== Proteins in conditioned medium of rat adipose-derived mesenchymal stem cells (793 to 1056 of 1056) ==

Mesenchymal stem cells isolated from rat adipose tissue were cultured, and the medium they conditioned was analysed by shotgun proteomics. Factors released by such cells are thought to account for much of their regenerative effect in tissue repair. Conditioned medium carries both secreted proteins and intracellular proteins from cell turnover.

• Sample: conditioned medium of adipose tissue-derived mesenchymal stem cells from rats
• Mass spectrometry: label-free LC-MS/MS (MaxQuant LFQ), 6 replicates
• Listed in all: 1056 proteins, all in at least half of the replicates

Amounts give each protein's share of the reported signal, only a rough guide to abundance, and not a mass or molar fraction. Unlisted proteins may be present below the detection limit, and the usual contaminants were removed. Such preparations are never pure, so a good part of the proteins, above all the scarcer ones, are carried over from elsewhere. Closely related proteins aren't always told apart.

• tropomodulin-3 (NP_001011997.1): 31 ppm
• cytoplasmic dynein 1 intermediate chain 2 isoform X2 (XP_006234408.1): 31 ppm
• Catenin beta-1 (Ctnnb1): 31 ppm, known location: cytoplasm and nucleus
• protein NOXP20 isoform X2 (XP_008768399.1): 31 ppm
• glutathione S-transferase omega-1 (NP_001007603.1): 31 ppm
• Vesicle-associated membrane protein-associated protein A (Vapa): 31 ppm, known location: endoplasmic reticulum and cell membrane
• Y-box-binding protein 1 (Ybx1): 31 ppm, known location: cytoplasm and nucleus
• Laminin subunit beta-2 (Lamb2): 31 ppm, known location: secreted and extracellular space
• Serine/threonine-protein phosphatase PP1-beta catalytic subunit (Ppp1cb/Ppp1cc/Ppp1ca): 30 ppm, known location: cytoplasm and nucleus
• Hepatoma-derived growth factor-related protein 3 (Hdgfl3): 30 ppm, known location: nucleus
• Protein mago nashi homolog (Magoh): 30 ppm, known location: nucleus and cytoplasm
• COP9 signalosome complex subunit 8 (Cops8): 30 ppm, known location: cytoplasm and nucleus
• Glutathione peroxidase 3 (Gpx3): 30 ppm, known location: secreted
• Proteasome activator complex subunit 2 (Psme2): 30 ppm
• Integral membrane protein 2B (Itm2b): 29 ppm, known location: Golgi and cell membrane
• Vacuolar protein sorting-associated protein 29 (Vps29): 29 ppm, known location: cytoplasm and membrane
• programmed cell death protein 5 isoform X2 (XP_006228959.1): 29 ppm
• sorting nexin-12 (NP_001102287.2): 29 ppm
• putative hydroxypyruvate isomerase isoform X3 (XP_006238809.1): 29 ppm
• Interleukin enhancer-binding factor 3 (Ilf3): 29 ppm, known location: nucleus and nucleolus
• LIM domain only protein 7 isoform X12 (XP_006252463.1): 29 ppm
• Polypeptide N-acetylgalactosaminyltransferase 10 (Galnt10): 28 ppm, known location: Golgi
• Methylosome subunit pICln (Clns1a): 28 ppm, known location: cytoplasm and cytosol
• Soluble calcium-activated nucleotidase 1 (Cant1): 28 ppm, known location: endoplasmic reticulum and Golgi
• Glutamate dehydrogenase 1, mitochondrial (Glud1): 28 ppm, known location: mitochondrion and endoplasmic reticulum
• AP-2 complex subunit sigma (Ap2s1): 28 ppm, known location: cell membrane and membrane
• matrilin-4 isoform X1 (XP_006235593.1): 28 ppm
• Omega-amidase NIT2 (Nit2): 28 ppm, known location: cytoplasm
• bone morphogenetic protein 1 precursor (NP_112613.1): 28 ppm
• eukaryotic peptide chain release factor GTP-binding subunit ERF3A isoform X2 (XP_003750811.1): 28 ppm
• prefoldin subunit 5 (NP_001100264.2): 27 ppm
• Small ribosomal subunit protein uS13 (Rps18): 27 ppm, known location: cytoplasm
• LRP chaperone MESD (Mesd): 27 ppm, known location: endoplasmic reticulum
• Protein phosphatase 1 regulatory subunit 12A (Ppp1r12a): 27 ppm, known location: cytoplasm and cytoskeleton
• NAD(P)H-hydrate epimerase (Naxe): 27 ppm, known location: mitochondrion and secreted
• Fructose-bisphosphate aldolase C (Aldoc): 27 ppm
• V-type proton ATPase catalytic subunit A isoform X1 (XP_006248411.1): 27 ppm
• Neuroplastin (Nptn): 27 ppm, known location: cell membrane and postsynaptic density
• tumor protein D52 (NP_001099891.1): 27 ppm
• cofilin-2 isoform X1 (XP_006240166.1): 26 ppm
• Small ubiquitin-related modifier 1 (Sumo1): 26 ppm, known location: nucleus and cytoplasm
• ubiquitin-conjugating enzyme E2 H (NP_001165598.1): 26 ppm
• collagen alpha-2(VIII) chain (XP_233542.4): 26 ppm
• band 4.1-like protein 2 isoform X6 (XP_003753193.1): 26 ppm
• AP-1 complex subunit gamma-1 (NP_604455.1): 26 ppm
• Growth factor receptor-bound protein 2 (Grb2): 26 ppm, known location: nucleus and cytoplasm
• splicing factor U2AF 65 kDa subunit isoform X1 (XP_006228382.1): 26 ppm
• Vacuolar protein sorting-associated protein 26A (Vps26a): 25 ppm, known location: cytoplasm and endosome membrane
• Clathrin light chain A (Clta): 25 ppm, known location: cytoplasmic vesicle membrane and membrane
• Eukaryotic peptide chain release factor subunit 1 (Etf1): 25 ppm, known location: cytoplasm
• collagen alpha-3(V) chain isoform X1 (XP_008764201.1): 25 ppm
• phosphoserine aminotransferase (NP_942033.2): 25 ppm
• Lysosomal thioesterase PPT2 (Ppt2): 25 ppm, known location: lysosome
• Amino acid transporter heavy chain SLC3A2 (Slc3a2): 25 ppm, known location: apical cell membrane and cell membrane
• Cytosolic acyl coenzyme A thioester hydrolase (Acot7): 25 ppm, known location: cytoplasm and cytosol
• Pre-mRNA-processing factor 19 (Prpf19): 24 ppm, known location: nucleus and nucleoplasm
• Epsilon-sarcoglycan (Sgce): 24 ppm, known location: cell membrane and sarcolemma
• Histone H1.5 (H1-5): 24 ppm, known location: nucleus and chromosome
• 14 kDa phosphohistidine phosphatase (NP_001100028.2): 24 ppm
• 10 kDa heat shock protein, mitochondrial (NP_037098.1): 24 ppm
• Eukaryotic translation initiation factor 3 subunit J (Eif3j): 24 ppm, known location: cytoplasm
• N-acetyllactosaminide alpha-1,3-galactosyltransferase (Ggta1): 24 ppm, known location: Golgi
• 60 kDa heat shock protein, mitochondrial (Hspd1): 24 ppm, known location: mitochondrion
• 26S proteasome non-ATPase regulatory subunit 13 (Psmd13): 24 ppm
• fibulin-1 precursor (NP_001121019.1): 24 ppm
• Vascular endothelial growth factor A (Vegfa): 24 ppm, known location: secreted
• CCN family member 4 (Ccn4): 24 ppm, known location: secreted
• UPF0568 protein C14orf166 homolog isoform X2 (XP_006251700.1): 24 ppm
• Adenine phosphoribosyltransferase (Aprt): 24 ppm, known location: cytoplasm
• ceroid-lipofuscinosis, neuronal 5 precursor (NP_001178618.1): 24 ppm
• RNA-binding protein 8A (Rbm8a): 24 ppm, known location: nucleus and cytoplasm
• Aldehyde dehydrogenase family 16 member A1 (Aldh16a1): 24 ppm
• Eukaryotic translation initiation factor 5 (Eif5): 23 ppm, known location: cytoplasm
• 26S proteasome non-ATPase regulatory subunit 3 (NP_001008282.1): 22 ppm
• Insulin-degrading enzyme (Ide): 22 ppm, known location: cytoplasm and cytosol
• isoleucine--tRNA ligase, cytoplasmic isoform X1 (XP_008769755.1): 22 ppm
• four and a half LIM domains protein 3 (NP_001101449.1): 22 ppm
• Leucine-rich repeat transmembrane protein FLRT2 (Flrt2): 22 ppm, known location: cell membrane and endoplasmic reticulum
• COP9 signalosome complex subunit 6 (NP_001100599.1): 21 ppm
• C-Myc-binding protein (NP_001258253.1): 21 ppm
• Proliferating cell nuclear antigen (Pcna): 21 ppm, known location: nucleus
• Phospholipase A-2-activating protein (Plaa): 21 ppm, known location: nucleus and cytoplasm
• Nucleotide exchange factor SIL1 (Sil1): 21 ppm, known location: endoplasmic reticulum
• dnaJ homolog subfamily B member 4 isoform X1 (XP_008759772.1): 21 ppm
• Phosphatidylinositol transfer protein beta isoform (Pitpnb): 21 ppm, known location: Golgi and endoplasmic reticulum
• Cysteine and glycine-rich protein 2 (Csrp2): 21 ppm, known location: nucleus
• 28 kDa heat- and acid-stable phosphoprotein (Pdap1): 21 ppm
• Elongin-C (Eloc): 21 ppm, known location: nucleus
• COP9 signalosome complex subunit 7a isoform 1 (NP_001157563.1): 21 ppm
• Low molecular weight phosphotyrosine protein phosphatase (Acp1): 20 ppm, known location: cytoplasm
• vacuolar protein sorting-associated protein 26B (NP_001100279.1): 20 ppm
• 1-phosphatidylinositol 4,5-bisphosphate phosphodiesterase delta-1 (Plcd1): 20 ppm
• Apoptosis-inducing factor 1, mitochondrial (Aifm1): 20 ppm, known location: mitochondrion and cytoplasm
• pappalysin-1 isoform X1 (XP_006238331.1): 20 ppm
• bolA-like protein 2 (XP_002728851.1): 20 ppm
• Serine/arginine-rich splicing factor 2 (Srsf2): 20 ppm, known location: nucleus
• probable aminopeptidase NPEPL1 (NP_001101276.1): 20 ppm
• Disintegrin and metalloproteinase domain-containing protein 15 (Adam15): 20 ppm, known location: endomembrane system and cell junction
• Phosducin-like protein 3 (Pdcl3): 20 ppm, known location: cytoplasm and perinuclear region
• 26S proteasome non-ATPase regulatory subunit 7 (NP_001100896.1): 19 ppm
• chromobox protein homolog 1 isoform X2 (XP_006247297.1): 19 ppm
• Protein O-glucosyltransferase 3 (Poglut3): 19 ppm, known location: endoplasmic reticulum
• polypeptide N-acetylgalactosaminyltransferase 2 isoform X1 (XP_008770827.1): 19 ppm
• eukaryotic translation initiation factor 3 subunit F (NP_001264231.1): 19 ppm
• Gamma-glutamyl hydrolase (Ggh): 18 ppm, known location: secreted and extracellular space
• coatomer subunit zeta-2 (NP_001101764.1): 18 ppm
• Guanylate-binding protein 2 (Gbp2): 18 ppm, known location: cytoplasmic vesicle membrane and Golgi
• Leucine-rich repeat flightless-interacting protein 1 (Lrrfip1): 18 ppm, known location: nucleus and cytoplasm
• prefoldin subunit 3 isoform X2 (XP_006229707.1): 18 ppm
• Dual specificity mitogen-activated protein kinase kinase 1 (Map2k1/Map2k2): 18 ppm, known location: cytoplasm and cytoskeleton
• eukaryotic translation initiation factor 3 subunit M (NP_001161995.1): 18 ppm
• Translin-associated protein X (Tsnax): 18 ppm, known location: cytoplasm and perinuclear region
• N-acylglucosamine 2-epimerase (Renbp): 18 ppm
• Ornithine aminotransferase, mitochondrial (Oat): 18 ppm, known location: mitochondrion
• Calpain-1 catalytic subunit (Capn1): 17 ppm, known location: cytoplasm and cell membrane
• vasodilator-stimulated phosphoprotein (NP_001101945.2): 17 ppm
• protein PBDC1 (NP_001102288.1): 17 ppm
• Actin-related protein 2/3 complex subunit 5 (Arpc5): 17 ppm, known location: cytoplasm and cytoskeleton
• von Willebrand factor A domain-containing protein 5A (Vwa5a): 17 ppm
• 26S proteasome non-ATPase regulatory subunit 12 (NP_001005875.1): 17 ppm
• small nuclear ribonucleoprotein E (NP_001258166.1): 17 ppm
• cAMP-dependent protein kinase type II-alpha regulatory subunit (Prkar2a): 17 ppm, known location: cytoplasm and cell membrane
• Protein CutA (Cuta): 17 ppm
• Inosine triphosphate pyrophosphatase (Itpa): 17 ppm, known location: cytoplasm
• BAG family molecular chaperone regulator 2 (NP_001121667.1): 17 ppm
• Leucine-rich repeat-containing protein 59 (Lrrc59): 17 ppm, known location: microsome membrane and endoplasmic reticulum
• protocadherin gamma-C3 (NP_446395.1): 17 ppm
• Platelet-derived growth factor subunit A (Pdgfa): 17 ppm, known location: secreted
• cysteine-rich motor neuron 1 protein isoform X1 (XP_006239685.1): 16 ppm
• Syntaxin-7 (Stx7): 16 ppm, known location: early endosome membrane
• ran GTPase-activating protein 1 isoform X1 (XP_006242163.1): 16 ppm
• Microtubule-associated protein 1 light chain 3 beta (Map1lc3b): 16 ppm, known location: cytoplasmic vesicle and autophagosome membrane
• myc box-dependent-interacting protein 1 isoform X13 (XP_006254567.1): 16 ppm
• Aspartate--tRNA ligase, cytoplasmic (Dars1): 16 ppm, known location: cytoplasm
• Ubiquitin carboxyl-terminal hydrolase 7 (Usp7): 16 ppm, known location: nucleus and cytoplasm
• Adenosine 5'-monophosphoramidase HINT1 (Hint1): 16 ppm, known location: cytoplasm and nucleus
• protein RCC2 isoform X2 (XP_008762546.1): 16 ppm
• Cell division control protein 42 homolog (Cdc42): 16 ppm, known location: cell membrane and midbody
• 26S proteasome non-ATPase regulatory subunit 6 (NP_942025.1): 16 ppm
• Apolipoprotein E (Apoe): 16 ppm, known location: secreted and extracellular space
• Prolyl 3-hydroxylase 1 (P3h1): 16 ppm, known location: endoplasmic reticulum and secreted
• heme-binding protein 2 (NP_001100985.1): 16 ppm
• myosin light chain kinase, smooth muscle isoform X3 (XP_008766934.1): 16 ppm
• endosialin (XP_003749088.1): 16 ppm
• tolloid-like protein 1 precursor (NP_001099551.1): 16 ppm
• eukaryotic translation initiation factor 3 subunit L (NP_001029306.1): 16 ppm
• Triokinase/FMN cyclase (Tkfc): 15 ppm
• melanoma inhibitory activity protein 3 isoform X1 (XP_001064186.2): 15 ppm
• Heterogeneous nuclear ribonucleoprotein U (Hnrnpu): 15 ppm, known location: nucleus and chromosome
• serine/arginine-rich splicing factor 1 (NP_001103022.1): 15 ppm
• Hippocalcin-like protein 1 (Hpcal1): 15 ppm, known location: membrane
• collagen alpha-1(XVI) chain isoform X6 (XP_006239015.1): 15 ppm
• nucleoplasmin-3 (XP_577868.2): 15 ppm
• olfactomedin-like protein 2B precursor (NP_001100665.1): 15 ppm
• AP-3 complex subunit delta-1 (NP_001094189.1): 15 ppm
• Elongin-B (Elob): 15 ppm, known location: nucleus
• Major vault protein (Mvp): 15 ppm, known location: cytoplasm and nucleus
• Small ribosomal subunit protein uS9 (Rps16): 15 ppm, known location: cytoplasm and nucleus
• Neurofilament medium polypeptide (Nefm): 15 ppm, known location: cytoplasm and cytoskeleton
• nucleoredoxin isoform X1 (XP_006246969.1): 15 ppm
• RNA-binding motif protein, X chromosome retrogene-like (Rbmxrtl/Rbmx): 14 ppm, known location: nucleus
• Serine/threonine-protein phosphatase 2A 55 kDa regulatory subunit B alpha isoform (Ppp2r2a): 14 ppm
• protein transport protein Sec24C isoform X2 (XP_006251721.1): 14 ppm
• Bifunctional phosphoribosylaminoimidazole carboxylase/phosphoribosylaminoimidazole succinocarboxamide synthetase (Paics): 14 ppm
• sialate O-acetylesterase precursor (NP_001102229.1): 14 ppm
• importin-4 (NP_001099508.1): 14 ppm
• Hexokinase-1 (Hk1): 14 ppm, known location: mitochondrion and cytoplasm
• eukaryotic translation initiation factor 4B (NP_001008325.1): 14 ppm
• BAG family molecular chaperone regulator 3 (NP_001011936.1): 13 ppm
• cartilage-associated protein isoform X1 (XP_006244054.1): 13 ppm
• lysosomal acid phosphatase precursor (NP_058684.2): 13 ppm
• Tissue factor pathway inhibitor (Tfpi): 13 ppm, known location: secreted
• peptidyl-prolyl cis-trans isomerase NIMA-interacting 4 isoform X2 (XP_003754822.1): 13 ppm
• Transcription intermediary factor 1-beta (Trim28): 13 ppm, known location: nucleus
• Multiple coagulation factor deficiency protein 2 homolog (Mcfd2): 13 ppm, known location: endoplasmic reticulum and Golgi
• Eukaryotic translation initiation factor 3 subunit E (Eif3e): 13 ppm, known location: cytoplasm and nucleus
• probable D-tyrosyl-tRNA(Tyr) deacylase 2 (NP_001102451.1): 13 ppm
• Protein jagged-1 (Jag1): 13 ppm, known location: membrane and cell membrane
• Fumarylacetoacetase (Fah): 13 ppm
• Selenoprotein F (Selenof): 13 ppm, known location: endoplasmic reticulum
• exportin-2 isoform X1 (XP_006235710.1): 13 ppm
• Endothelial cell-specific molecule 1 (Esm1): 13 ppm, known location: secreted
• Ubiquitin-conjugating enzyme E2 B (Ube2b): 13 ppm, known location: cell membrane and nucleus
• Threonine--tRNA ligase 1, cytoplasmic (Tars1): 13 ppm, known location: cytoplasm
• cullin-1 isoform X1 (XP_006236473.1): 12 ppm
• polyadenylate-binding protein-interacting protein 1 isoform X1 (XP_008759002.1): 12 ppm
• BRO1 domain-containing protein BROX (Brox): 12 ppm, known location: nucleus
• glucosamine-6-phosphate isomerase 2 (NP_001099475.1): 12 ppm
• Calcyclin-binding protein (Cacybp): 12 ppm, known location: nucleus and cytoplasm
• protein transport protein Sec24D isoform X2 (XP_006233334.1): 12 ppm
• Extended synaptotagmin-1 (Esyt1): 12 ppm, known location: endoplasmic reticulum and cell membrane
• Gamma-aminobutyric acid receptor-associated protein (Gabarap/Gabarapl1): 12 ppm, known location: cytoplasmic vesicle and autophagosome membrane
• epidermal growth factor receptor isoform X3 (XP_008768640.1): 12 ppm
• 26S proteasome regulatory subunit 4 (Psmc1): 12 ppm, known location: cytoplasm and nucleus
• Phospholysine phosphohistidine inorganic pyrophosphate phosphatase (Lhpp): 11 ppm, known location: cytoplasm and nucleus
• V-type proton ATPase subunit B, brain isoform (Atp6v1b2): 11 ppm, known location: apical cell membrane and melanosome
• Alpha-1,6-mannosyl-glycoprotein 2-beta-N-acetylglucosaminyltransferase (Mgat2): 11 ppm, known location: Golgi
• target of Myb protein 1 (NP_001008366.1): 11 ppm
• SUMO-activating enzyme subunit 1 (Sae1): 11 ppm, known location: nucleus
• DCC-interacting protein 13-alpha isoform X2 (XP_008769245.1): 11 ppm
• 26S proteasome regulatory subunit 6A (Psmc3): 11 ppm, known location: cytoplasm and nucleus
• dual specificity protein phosphatase 3 (NP_001166847.1): 11 ppm
• diablo homolog, mitochondrial-like isoform X2 (XP_008774321.1): 11 ppm
• Autotaxin (Enpp2): 11 ppm, known location: secreted
• CTP synthase 1 isoform X1 (XP_006238843.1): 11 ppm
• Eukaryotic initiation factor 4A-II (Eif4a2): 11 ppm
• 26S proteasome non-ATPase regulatory subunit 5 isoform X1 (XP_006234032.1): 11 ppm
• huntingtin-interacting protein 1 isoform X3 (XP_006249162.1): 10 ppm
• TIP41-like protein (Tiprl): 10 ppm, known location: cytoplasm
• Small ribosomal subunit protein uS4 (Rps9): 10 ppm, known location: cytoplasm and nucleus
• Renin receptor (Atp6ap2): 9.8 ppm, known location: endoplasmic reticulum and lysosome
• N-acetylneuraminate lyase (Npl): 9.7 ppm, known location: cytoplasm
• Matrix metalloproteinase-23 (Mmp23): 9.7 ppm, known location: membrane and endoplasmic reticulum
• Large ribosomal subunit protein eL8 (Rpl7a): 9.6 ppm, known location: cytoplasm
• pentraxin-related protein PTX3 precursor (NP_001103006.1): 9.2 ppm
• putative deoxyribose-phosphate aldolase (XP_003754006.1): 9 ppm
• Small ribosomal subunit protein eS1 (Rps3a): 9 ppm, known location: cytoplasm and nucleus
• Tumor necrosis factor receptor superfamily member 11B (Tnfrsf11b): 8.9 ppm, known location: secreted
• cartilage intermediate layer protein 1 isoform X1 (XP_006243321.1): 8.9 ppm
• Eukaryotic translation initiation factor 3 subunit D (Eif3d): 8.8 ppm, known location: cytoplasm
• Interleukin-1 receptor accessory protein (Il1rap): 8.7 ppm, known location: membrane
• Inositol-3-phosphate synthase 1 (Isyna1): 8.6 ppm, known location: cytoplasm
• Xanthine dehydrogenase/oxidase (Xdh): 8.5 ppm, known location: peroxisome and cytoplasm
• Methylthioribose-1-phosphate isomerase (Mri1): 8.4 ppm, known location: cytoplasm and nucleus
• Nuclear autoantigenic sperm protein (Nasp): 8.1 ppm, known location: cytoplasm and nucleus
• 26S proteasome non-ATPase regulatory subunit 11 (NP_001100497.1): 8.1 ppm
• Translation initiation factor eIF2B subunit epsilon (Eif2b5): 8 ppm, known location: cytoplasm and cytosol
• Protein FAM3C (Fam3c): 7.9 ppm, known location: secreted and cytoplasmic vesicle
• tubulin-folding cofactor B (XP_008757486.1): 7.9 ppm
• small nuclear ribonucleoprotein F (NP_001119563.1): 7.8 ppm
• signal recognition particle 9 kDa protein (NP_001119567.1): 7.8 ppm
• Protein transport protein Sec31A (Sec31a): 7.7 ppm, known location: cytoplasm and cytoplasmic vesicle
• Glutamine--tRNA ligase (Qars1): 7.7 ppm, known location: cytoplasm and cytosol
• Eukaryotic translation initiation factor 5B (Eif5b): 7.5 ppm, known location: cytoplasm
• mitogen-activated protein kinase 14 isoform X1 (XP_006256204.1): 7.4 ppm
• Importin subunit alpha-6 (Kpna5): 7.3 ppm, known location: cytoplasm
• Alcohol dehydrogenase class-3 (Adh5): 7.3 ppm, known location: cytoplasm
• Kinesin light chain 1 (Klc1): 7 ppm, known location: cell projection and growth cone
• Microtubule-associated protein 6 (Map6): 7 ppm, known location: cytoplasm and cytoskeleton
• Heat shock protein 105 kDa (Hsph1): 6.7 ppm, known location: cytoplasm
• Small ribosomal subunit protein eS4 (Rps4x): 6.3 ppm, known location: cytoplasm and nucleus
• Bone morphogenetic protein 3 (Bmp3): 6.2 ppm, known location: secreted
• Glutathione S-transferase theta-2 (Gstt2): 6.1 ppm, known location: cytoplasm and cytosol
• transforming growth factor-beta-induced protein ig-h3 precursor (NP_446254.1): 6.1 ppm
• Cytosolic non-specific dipeptidase (Cndp2): 6 ppm, known location: cytoplasm
• Cytoplasmic dynein 1 light intermediate chain 2 (Dync1li2): 6 ppm, known location: cytoplasm and cytoskeleton
• non-histone chromosomal protein HMG-17 (XP_003752945.1): 5.9 ppm
• immortalization up-regulated protein (XP_008757452.1): 5.8 ppm
• fibulin-1 isoform X1 (XP_006242223.1): 5.7 ppm
• Cullin-3 (Cul3): 5.5 ppm, known location: nucleus and Golgi
• Glutathione S-transferase Mu 1 (Gstm1): 5.2 ppm, known location: cytoplasm
• selenoprotein M precursor (NP_001108485.1): 5.2 ppm
• Nucleolar and coiled-body phosphoprotein 1 (Nolc1): 5.1 ppm, known location: cytoplasm and nucleus
• Calnexin (Canx): 5.1 ppm, known location: endoplasmic reticulum and mitochondrion
• 26S protease regulatory subunit 10B (NP_001093979.1): 5.1 ppm
• ADP-ribosylation factor 1 (Arf1/Arf5/Arf3): 4.9 ppm, known location: Golgi and synapse
• fibrillin-2 precursor (NP_114014.1): 4.4 ppm
• CCA tRNA nucleotidyltransferase 1, mitochondrial isoform X1 (XP_008761415.1): 4.4 ppm
• Small ribosomal subunit protein eS10 (Rps10): 4 ppm, known location: cytoplasm and nucleus
• Dynamin-2 (Dnm2): 3.5 ppm, known location: cytoplasm and cytoskeleton
• Ragulator complex protein LAMTOR3 (Lamtor3): 3.3 ppm, known location: late endosome membrane
• SPARC-related modular calcium-binding protein 2 precursor (NP_001099685.1): 3.2 ppm
• Platelet-derived growth factor D (Pdgfd): 3.1 ppm, known location: secreted
• Tyrosine-protein phosphatase non-receptor type 11 (Ptpn11): 2.5 ppm, known location: cytoplasm